LRRC49, Leucine-rich repeat-containing protein 49, Homo sapiens

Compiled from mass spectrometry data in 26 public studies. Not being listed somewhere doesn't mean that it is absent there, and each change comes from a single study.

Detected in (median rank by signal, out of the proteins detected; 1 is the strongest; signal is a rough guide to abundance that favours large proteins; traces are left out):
iPSC-derived dopaminergic neurons [#660 of 8800 (1 study)]
T-REx-293 cells [#2300 of 8900 (1 study)]
blastocyst [#2200 of 5800 (1 study)]
hESC-derived organoids [#2500 of 7200 (1 study)]
germinal vesicle oocytes [#3500 of 6000 (1 study)]
Mast97 cells [#4900 of 8700 (1 study)]
prefrontal cortex [#5000 of 8500 (1 study)]
prostate cancer cells [#5400 of 9600 (1 study)]
iPSC-derived cardiac cells [#4600 of 6800 (1 study)]
SH-SY5Y cells [#5600 of 8700 (3 studies, 4400 to 6000)]
MAST109 cells [#5700 of 8700 (1 study)]
iPSC-derived neural cells [#5800 of 8300 (1 study)]
SK-MEL-28 cells [#7400 of 11000 (1 study)]

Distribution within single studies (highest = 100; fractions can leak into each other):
fractions of HEK293T cells: microsomes 100, whole 58, SEC61b-positive ER membrane vesicles 55

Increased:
10-week cortical organoids differentiated from human induced pluripotent stem cells vs human induced pluripotent stem cells (UCLiOO017-A-1 line) | cortical organoids (IDMA medium) vs undifferentiated iPSCs | quantified only in IDMA organoid (n=3)
human hiPSC-derived Ngn2-induced neurons vs human hiPSCs | Ngn2-induced neurons (18 days) vs hiPSCs | 6.4-fold (n=2)
day-12 induced neurons derived from human H9 embryonic stem cells | ATG12 knockout vs wild type | 1.3-fold (n=3)
human iPSC-derived cells carrying doxycycline-inducible NGN2, cultured feeder-free | day 14 of neuronal induction vs undifferentiated iPSCs | 2.3-fold (n=3)
human KOLF2.1J iPSCs differentiated into neurons in culture | day 10 of neuronal differentiation vs undifferentiated iPSCs | 2-fold (n=5)
human KOLF2.1J iPSCs differentiated into neurons in culture | day 14 of neuronal differentiation vs undifferentiated iPSCs | 2.2-fold (n=5)
human KOLF2.1J iPSCs differentiated into neurons in culture | day 21 of neuronal differentiation vs undifferentiated iPSCs | 2.6-fold (n=5)
human KOLF2.1J iPSCs differentiated into neurons in culture | day 28 of neuronal differentiation vs undifferentiated iPSCs | 2.5-fold (n=5)
human ReNcell neural stem cells differentiated into neurons | day 18 vs day 0 of neuronal induction, 3D culture | 1.3-fold (n=2)

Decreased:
embryoid bodies differentiated from human HS980 embryonic stem cells vs human HS980 embryonic stem cells | embryoid body differentiation vs undifferentiated stem cells | 1.5-fold (n=3)
human SH-SY5Y neuroblastoma cells | differentiation for 10 days vs undifferentiated, wild type | 1.7-fold (n=3)

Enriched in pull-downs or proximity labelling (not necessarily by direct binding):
BioID streptavidin pull-downs of BirA*-GR from human Flp-In T-REx 293 cells vs streptavidin pull-downs of BirA* control from human Flp-In T-REx 293 cells | BirA*-GR pull-down vs BirA* alone, both vehicle-treated | 2.6-fold (n=2)
streptavidin pull-downs from human Flp-In T-REx HEK293 cells expressing BirA* fusion proteins, treated with tetracycline and biotin | EPHB6-BirA*-FLAG pull-down vs YFP-BirA*-FLAG control | 20-fold (n=3)
streptavidin pull-downs from human HEK293T cells transiently expressing BirA* fusion proteins | BirA*-LSD1 pull-down vs BirA*-NLS | quantified only in LSD1 bait (n=3)
streptavidin pull-downs from human HEK293T cells transiently expressing BirA* fusion proteins | HDAC1-BirA* pull-down vs BirA*-NLS | quantified only in HDAC1 bait (n=3)
streptavidin pull-downs from human HEK293T cells transiently expressing BirA* fusion proteins | BirA*-CoREST1 pull-down vs BirA*-NLS | quantified only in CoREST1 bait (n=3)
streptavidin pull-downs from human HEK293T cells transiently expressing BirA* fusion proteins | BirA*-PHF21A pull-down vs BirA*-NLS | quantified only in PHF21A bait (n=3)
streptavidin pull-downs from human HEK293 T-REx cells expressing BirA*-FLAG fusions, induced with tetracycline and treated with biotin | EPHA2-BirA*-FLAG BioID vs YFP-BirA*-FLAG control | 20-fold (n=3)
streptavidin pull-downs of biotinylated proteins from human HEK293 T-REx cells expressing miniTurboID-V5 | PRICKLE2 miniTurboID vs miniTurboID alone | 3-fold (n=5)

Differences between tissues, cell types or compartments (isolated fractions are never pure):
laser-microdissected epithelial cells from human fallopian tube lesions and high-grade serous carcinoma | FOXJ1-positive vs FOXJ1-negative epithelium | 3.4-fold higher (n=25)
human HEK293T cells expressing cleavable epitope-tagged SEC61b | microsomes vs cell lysate | 1.7-fold higher (n=3)